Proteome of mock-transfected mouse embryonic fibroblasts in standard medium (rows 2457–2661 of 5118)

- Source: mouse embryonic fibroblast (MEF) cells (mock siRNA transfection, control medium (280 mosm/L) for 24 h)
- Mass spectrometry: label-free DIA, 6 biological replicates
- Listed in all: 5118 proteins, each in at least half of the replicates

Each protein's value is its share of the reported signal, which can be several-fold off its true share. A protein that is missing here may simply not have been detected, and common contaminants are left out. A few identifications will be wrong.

| gene | protein | share (ppm) | found in |
| --- | --- | --- | --- |
| IntS13 | Integrator complex subunit 13 | 41 | 6/6 |
| Ehmt2 | Histone-lysine N-methyltransferase EHMT2 | 41 | 6/6 |
| Camk2d | Calcium/calmodulin-dependent protein kinase type II subunit delta | 41 | 6/6 |
| Atg3 | Ubiquitin-like-conjugating enzyme ATG3 | 41 | 6/6 |
| Fndc3b | Fibronectin type III domain-containing protein 3B | 41 | 6/6 |
| Utp14a | U3 small nucleolar RNA-associated protein 14 homolog A | 41 | 6/6 |
| Ric8a | Chaperone Ric-8A | 41 | 6/6 |
| Pepd | Xaa-Pro dipeptidase | 41 | 6/6 |
| Tmem70 | Transmembrane protein 70, mitochondrial | 41 | 6/6 |
| Ndufs4 | NADH dehydrogenase [ubiquinone] iron-sulfur protein 4, mitochondrial | 41 | 6/6 |
| Oxsr1 | Serine/threonine-protein kinase OSR1 | 41 | 6/6 |
| Nudt16l1 | Tudor-interacting repair regulator protein | 41 | 6/6 |
| Mrpl2 | Large ribosomal subunit protein uL2m | 41 | 6/6 |
| Atp6v0a1 | V-type proton ATPase 116 kDa subunit a 1 | 41 | 6/6 |
| Unc45a | Protein unc-45 homolog A | 41 | 6/6 |
| Cnnm4 | Metal transporter CNNM4 | 40 | 6/6 |
| Zfand6 | AN1-type zinc finger protein 6 | 40 | 6/6 |
| Kti12 | Protein KTI12 homolog | 40 | 6/6 |
| Sptlc1 | Serine palmitoyltransferase 1 | 40 | 6/6 |
| Nherf2 | Na(+)/H(+) exchange regulatory cofactor NHE-RF2 | 40 | 6/6 |
| Efnb1 | Ephrin-B1 | 40 | 6/6 |
| Clasp2 | CLIP-associating protein 2 | 40 | 6/6 |
| Ppp1r10 | Serine/threonine-protein phosphatase 1 regulatory subunit 10 | 40 | 6/6 |
| Epb41l3 | Band 4.1-like protein 3 | 40 | 6/6 |
| Xrn1 | 5'-3' exoribonuclease 1 | 40 | 6/6 |
| Cnot2 | CCR4-NOT transcription complex subunit 2 | 40 | 6/6 |
| Pdzd8 | PDZ domain-containing protein 8 | 40 | 6/6 |
| Timm17a | Mitochondrial import inner membrane translocase subunit Tim17-A | 40 | 6/6 |
| Mark2 | Serine/threonine-protein kinase MARK2 | 40 | 6/6 |
| Nsa2 | Ribosome biogenesis protein NSA2 homolog | 40 | 6/6 |
| Tbrg4 | FAST kinase domain-containing protein 4 | 40 | 6/6 |
| Diaph1 | Protein diaphanous homolog 1 | 40 | 6/6 |
| Gmfb | Glia maturation factor beta | 40 | 6/6 |
| Ythdf3 | YTH domain-containing family protein 3 | 40 | 6/6 |
| Ndufb5 | NADH dehydrogenase [ubiquinone] 1 beta subcomplex subunit 5, mitochondrial | 40 | 6/6 |
| Tmem97 | Sigma intracellular receptor 2 | 40 | 6/6 |
| Atrx | Transcriptional regulator ATRX | 40 | 6/6 |
| Erbin | Erbin | 40 | 6/6 |
| Hspbp1 | Hsp70-binding protein 1 | 40 | 6/6 |
| Poldip2 | Polymerase delta-interacting protein 2 | 40 | 6/6 |
| Ap3m1 | AP-3 complex subunit mu-1 | 40 | 6/6 |
| Trnt1 | CCA tRNA nucleotidyltransferase 1, mitochondrial | 40 | 6/6 |
| Klhl22 | Kelch-like protein 22 | 40 | 6/6 |
| Tead1 | Transcriptional enhancer factor TEF-1 | 40 | 5/6 |
| Slc25a22 | Mitochondrial glutamate carrier 1 | 40 | 5/6 |
| Hmgn5 | High mobility group nucleosome-binding domain-containing protein 5 | 40 | 6/6 |
| Sec31b | Protein transport protein Sec31B | 40 | 5/6 |
| Ltv1 | Protein LTV1 homolog | 40 | 6/6 |
| Ccdc25 | Coiled-coil domain-containing protein 25 | 40 | 6/6 |
| Cbr3 | Carbonyl reductase [NADPH] 3 | 40 | 6/6 |
| Rpp30 | Ribonuclease P protein subunit p30 | 40 | 6/6 |
| Rps6ka1 | Ribosomal protein S6 kinase alpha-1 | 39 | 6/6 |
| Mrrf | Ribosome-recycling factor, mitochondrial | 39 | 6/6 |
| Pold1 | DNA polymerase delta catalytic subunit | 39 | 6/6 |
| Slc7a6os | Probable RNA polymerase II nuclear localization protein SLC7A6OS | 39 | 6/6 |
| Itsn1 | Intersectin-1 | 39 | 6/6 |
| Cnot3 | CCR4-NOT transcription complex subunit 3 | 39 | 6/6 |
| Prkcd | Protein kinase C delta type | 39 | 6/6 |
| Slc38a2 | Sodium-coupled neutral amino acid symporter 2 | 39 | 6/6 |
| Sugp1 | SURP and G-patch domain-containing protein 1 | 39 | 6/6 |
| Ndufab1 | Acyl carrier protein, mitochondrial | 39 | 6/6 |
| Kat7 | Histone acetyltransferase KAT7 | 39 | 6/6 |
| Mcmbp | Mini-chromosome maintenance complex-binding protein | 39 | 6/6 |
| Pbk | Lymphokine-activated killer T-cell-originated protein kinase | 39 | 6/6 |
| Rabgap1 | Rab GTPase-activating protein 1 | 39 | 6/6 |
| Paf1 | RNA polymerase II-associated factor 1 homolog | 39 | 6/6 |
| Pcm1 | Pericentriolar material 1 protein | 39 | 6/6 |
| Fundc2 | FUN14 domain-containing protein 2 | 39 | 6/6 |
| Uba6 | Ubiquitin-like modifier-activating enzyme 6 | 39 | 6/6 |
| Aldh3a2 | Aldehyde dehydrogenase family 3 member A2 | 39 | 6/6 |
| Nol7 | U3 small nucleolar RNA-associated protein NOL7 | 39 | 5/6 |
| Ctc1 | CST complex subunit CTC1 | 39 | 6/6 |
| Sun1 | SUN domain-containing protein 1 | 39 | 6/6 |
| Nusap1 | Nucleolar and spindle-associated protein 1 | 39 | 6/6 |
| Mical1 | [F-actin]-monooxygenase MICAL1 | 39 | 6/6 |
| Trmt5 | tRNA (guanine(37)-N(1))-methyltransferase | 39 | 6/6 |
| Htra1 | Serine protease HTRA1 | 39 | 6/6 |
| Copg2 | Coatomer subunit gamma-2 | 39 | 6/6 |
| Ppp6c | Serine/threonine-protein phosphatase 6 catalytic subunit | 39 | 6/6 |
| Chp1 | Calcineurin B homologous protein 1 | 38 | 6/6 |
| Trmt1 | tRNA (guanine(26)-N(2))-dimethyltransferase | 38 | 6/6 |
| Apip | Methylthioribulose-1-phosphate dehydratase | 38 | 6/6 |
| Cwf19l1 | CWF19-like protein 1 | 38 | 6/6 |
| Ptrh2 | Peptidyl-tRNA hydrolase 2, mitochondrial | 38 | 6/6 |
| Ddx51 | ATP-dependent RNA helicase DDX51 | 38 | 6/6 |
| Gins1 | DNA replication complex GINS protein PSF1 | 38 | 6/6 |
| Trim25 | E3 ubiquitin/ISG15 ligase TRIM25 | 38 | 6/6 |
| Ddi2 | Protein DDI1 homolog 2 | 38 | 6/6 |
| Eif2ak2 | Interferon-induced, double-stranded RNA-activated protein kinase | 38 | 6/6 |
| Fyttd1 | UAP56-interacting factor | 38 | 6/6 |
| Tdg | G/T mismatch-specific thymine DNA glycosylase | 38 | 5/6 |
| Thoc5 | THO complex subunit 5 homolog | 38 | 6/6 |
| Celf2 | CUGBP Elav-like family member 2 | 38 | 6/6 |
| Gabarapl2 | Gamma-aminobutyric acid receptor-associated protein-like 2 | 38 | 6/6 |
| Dhx30 | ATP-dependent RNA helicase DHX30 | 38 | 6/6 |
| Stim1 | Stromal interaction molecule 1 | 38 | 6/6 |
| Csnk1d/Csnk1e | Casein kinase I isoform delta | 38 | 6/6 |
| Ppih | Peptidyl-prolyl cis-trans isomerase H | 38 | 6/6 |
| Pir | Pirin | 38 | 6/6 |
| Tmem9 | Proton-transporting V-type ATPase complex assembly regulator TMEM9 | 38 | 6/6 |
| Acsl3 | Fatty acid CoA ligase Acsl3 | 38 | 6/6 |
| Sipa1 | Signal-induced proliferation-associated protein 1 | 38 | 6/6 |
| Mvd | Diphosphomevalonate decarboxylase | 38 | 6/6 |
| Decr2 | Peroxisomal 2,4-dienoyl-CoA reductase [(3E)-enoyl-CoA-producing] | 38 | 6/6 |
| Ngdn | Neuroguidin | 38 | 6/6 |
| Zmym4 | Zinc finger MYM-type protein 4 | 38 | 6/6 |
| Abt1 | Activator of basal transcription 1 | 38 | 6/6 |
| Polr3b | DNA-directed RNA polymerase III subunit RPC2 | 38 | 6/6 |
| Carm1 | Histone-arginine methyltransferase CARM1 | 38 | 6/6 |
| Exosc5 | Exosome complex component RRP46 | 38 | 6/6 |
| Mrpl18 | Large ribosomal subunit protein uL18m | 38 | 6/6 |
| Ldb1 | LIM domain-binding protein 1 | 38 | 6/6 |
| Dnmt3a | DNA (cytosine-5)-methyltransferase 3A | 38 | 6/6 |
| Prim2 | DNA primase large subunit | 38 | 6/6 |
| Q80X32 | UPF0461 protein C5orf24 homolog | 38 | 6/6 |
| Stk26/Stk24 | Serine/threonine-protein kinase 26 | 38 | 6/6 |
| Nemf | Ribosome quality control complex subunit NEMF | 38 | 6/6 |
| Rab8a | Ras-related protein Rab-8A | 37 | 6/6 |
| Sfr1 | Swi5-dependent recombination DNA repair protein 1 homolog | 37 | 6/6 |
| Tsfm | Elongation factor Ts, mitochondrial | 37 | 6/6 |
| Obsl1 | Obscurin-like protein 1 | 37 | 6/6 |
| Edc3 | Enhancer of mRNA-decapping protein 3 | 37 | 6/6 |
| Sil1 | Nucleotide exchange factor SIL1 | 37 | 6/6 |
| Emc3 | ER membrane protein complex subunit 3 | 37 | 6/6 |
| Acsl5 | Long-chain-fatty-acid--CoA ligase 5 | 37 | 6/6 |
| Sdc4 | Syndecan-4 | 37 | 6/6 |
| Tbc1d10a | TBC1 domain family member 10A | 37 | 6/6 |
| Morc3 | MORC family CW-type zinc finger protein 3 | 37 | 6/6 |
| Aatf | Protein AATF | 37 | 6/6 |
| Apbb2 | Amyloid beta precursor protein binding family B member 2 | 37 | 6/6 |
| Bacc1 | BPTF-associated chromatin complex component 1 | 37 | 6/6 |
| Gyg1 | Glycogenin-1 | 37 | 6/6 |
| Abcg2 | Broad substrate specificity ATP-binding cassette transporter ABCG2 | 37 | 6/6 |
| Hpcal1 | Hippocalcin-like protein 1 | 37 | 6/6 |
| Esf1 | ESF1 homolog | 37 | 6/6 |
| Ints10 | Integrator complex subunit 10 | 37 | 6/6 |
| Hdac6 | Protein deacetylase HDAC6 | 37 | 6/6 |
| Atl2 | Atlastin-2 | 37 | 6/6 |
| Filip1l | Filamin A-interacting protein 1-like | 37 | 6/6 |
| Nelfa | Negative elongation factor A | 37 | 6/6 |
| Mrpl28 | Large ribosomal subunit protein bL28m | 37 | 6/6 |
| Ddx20 | Probable ATP-dependent RNA helicase DDX20 | 37 | 6/6 |
| Mrpl15 | Large ribosomal subunit protein uL15m | 37 | 6/6 |
| Tenm3 | Teneurin-3 | 37 | 6/6 |
| Snap47 | Synaptosomal-associated protein 47 | 37 | 6/6 |
| Tst | Thiosulfate sulfurtransferase | 37 | 6/6 |
| Incenp | Inner centromere protein | 37 | 6/6 |
| Rab27b | Ras-related protein Rab-27B | 37 | 6/6 |
| LRWD1 | Leucine-rich repeat and WD repeat-containing protein 1 | 36 | 6/6 |
| Utp15 | U3 small nucleolar RNA-associated protein 15 homolog | 36 | 6/6 |
| Clp1 | Polyribonucleotide 5'-hydroxyl-kinase Clp1 | 36 | 6/6 |
| Ppa2 | Inorganic pyrophosphatase 2, mitochondrial | 36 | 6/6 |
| Rnf40 | E3 ubiquitin-protein ligase BRE1B | 36 | 6/6 |
| Meaf6 | Chromatin modification-related protein MEAF6 | 36 | 5/6 |
| Nt5c | 5'(3')-deoxyribonucleotidase, cytosolic type | 36 | 6/6 |
| Lpcat3 | Lysophospholipid acyltransferase 5 | 36 | 6/6 |
| Slit3 | Slit homolog 3 protein | 36 | 6/6 |
| Mbd2 | Methyl-CpG-binding domain protein 2 | 36 | 6/6 |
| Ptpn23 | Tyrosine-protein phosphatase non-receptor type 23 | 36 | 6/6 |
| Mrpl4 | Large ribosomal subunit protein uL4m | 36 | 6/6 |
| Rps6ka3 | Ribosomal protein S6 kinase alpha-3 | 36 | 6/6 |
| Arid2 | AT-rich interactive domain-containing protein 2 | 36 | 6/6 |
| Ethe1 | Persulfide dioxygenase ETHE1, mitochondrial | 36 | 6/6 |
| Mepce | 7SK snRNA methylphosphate capping enzyme | 36 | 6/6 |
| Slk | STE20-like serine/threonine-protein kinase | 36 | 6/6 |
| Trmt10c | tRNA methyltransferase 10 homolog C | 36 | 6/6 |
| Galnt1 | Polypeptide N-acetylgalactosaminyltransferase 1 | 36 | 6/6 |
| Ezh2 | Histone-lysine N-methyltransferase EZH2 | 36 | 5/6 |
| Ttc4 | Tetratricopeptide repeat protein 4 | 36 | 6/6 |
| Pcca | Propionyl-CoA carboxylase alpha chain, mitochondrial | 36 | 6/6 |
| Kirrel1 | Kin of IRRE-like protein 1 | 36 | 6/6 |
| Arhgef7 | Rho guanine nucleotide exchange factor 7 | 36 | 6/6 |
| Mri1 | Methylthioribose-1-phosphate isomerase | 36 | 6/6 |
| Phip | PH-interacting protein | 36 | 6/6 |
| Clpp | ATP-dependent Clp protease proteolytic subunit, mitochondrial | 36 | 6/6 |
| Ube2h | Ubiquitin-conjugating enzyme E2 H | 36 | 6/6 |
| Hdhd3 | Haloacid dehalogenase-like hydrolase domain-containing protein 3 | 36 | 5/6 |
| Cryzl1 | Quinone oxidoreductase-like protein 1 | 36 | 6/6 |
| Dhrs13 | Dehydrogenase/reductase SDR family member 13 | 36 | 6/6 |
| Ccdc22 | Coiled-coil domain-containing protein 22 | 36 | 6/6 |
| Ccnt1 | Cyclin-T1 | 36 | 6/6 |
| Nop53 | Ribosome biogenesis protein NOP53 | 36 | 6/6 |
| Amfr | E3 ubiquitin-protein ligase AMFR | 36 | 6/6 |
| Strip1 | Striatin-interacting protein 1 | 36 | 6/6 |
| Suz12 | Polycomb protein Suz12 | 36 | 6/6 |
| Cltb | Clathrin light chain B | 36 | 6/6 |
| Ash2l | Set1/Ash2 histone methyltransferase complex subunit ASH2 | 36 | 6/6 |
| Rab31 | Ras-related protein Rab-31 | 36 | 6/6 |
| Ccdc93 | Coiled-coil domain-containing protein 93 | 36 | 6/6 |
| Cul4a | Cullin-4A | 36 | 6/6 |
| Homer3 | Homer protein homolog 3 | 35 | 6/6 |
| Banf1 | Barrier-to-autointegration factor | 35 | 6/6 |
| Dnajc1 | DnaJ homolog subfamily C member 1 | 35 | 6/6 |
| Q9D937 | Uncharacterized protein C11orf98 homolog | 35 | 6/6 |
| Ptpra | Receptor-type tyrosine-protein phosphatase alpha | 35 | 6/6 |
| Baiap2l1 | BAR/IMD domain-containing adapter protein 2-like 1 | 35 | 6/6 |
| Afap1l2 | Actin filament-associated protein 1-like 2 | 35 | 6/6 |
| Crot | Peroxisomal carnitine O-octanoyltransferase | 35 | 6/6 |
| Pml | Protein PML | 35 | 6/6 |
| Gss | Glutathione synthetase | 35 | 6/6 |
| Maged1 | Melanoma-associated antigen D1 | 35 | 6/6 |
| Stxbp2 | Syntaxin-binding protein 2 | 35 | 6/6 |
| Hpf1 | Histone PARylation factor 1 | 35 | 6/6 |
| Stx5 | Syntaxin-5 | 35 | 6/6 |
| Mta3 | Metastasis-associated protein MTA3 | 35 | 6/6 |